**Small molecules identified in celery (Apium graveolens) stalk by LC-MS/MS**

Whole celery stalks were processed as part of a large survey of foods and analysed by liquid chromatography with tandem mass spectrometry. Compounds were named by matching their fragmentation spectra against reference spectral libraries. This approach names only a small fraction of what a plant contains.

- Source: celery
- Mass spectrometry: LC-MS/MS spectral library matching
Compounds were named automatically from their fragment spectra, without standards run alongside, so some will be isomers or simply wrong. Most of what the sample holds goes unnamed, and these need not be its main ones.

- Isopimpinellin
- Phenylalanine
- Tryptophan
- Tyrosine

Isopimpinellin is a linear furanocoumarin typical of the carrot family, to which celery belongs. Furanocoumarins in celery are linked to light-induced skin reactions. The aromatic amino acids phenylalanine, tyrosine and tryptophan are ordinary constituents of plant tissue.